**V5GHJ0 – Putative chitin binding peritrophin-a domain protein in Ixodes ricinus**

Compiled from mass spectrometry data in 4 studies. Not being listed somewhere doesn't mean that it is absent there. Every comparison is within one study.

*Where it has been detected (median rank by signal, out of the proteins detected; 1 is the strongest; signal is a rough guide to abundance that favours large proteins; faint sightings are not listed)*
- midgut: #25 of 740 (2 studies, 17 to 33)
- eggs: #71 of 210 (1 study)

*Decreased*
- midgut of Ixodes ricinus nymphs; two days of feeding vs unfed: quantified only in unfed (n=3)
- midgut of Ixodes ricinus nymphs; fully fed vs unfed: quantified only in unfed (n=3)
- midgut of adult female Ixodes ricinus ticks; 3 days of feeding vs unfed: quantified only in Unfed (n=3)
- midgut of adult female Ixodes ricinus ticks; 5 days of feeding vs unfed: quantified only in Unfed (n=3)
- midgut of adult female Ixodes ricinus ticks; 11 days after detachment vs unfed: quantified only in Unfed (n=3)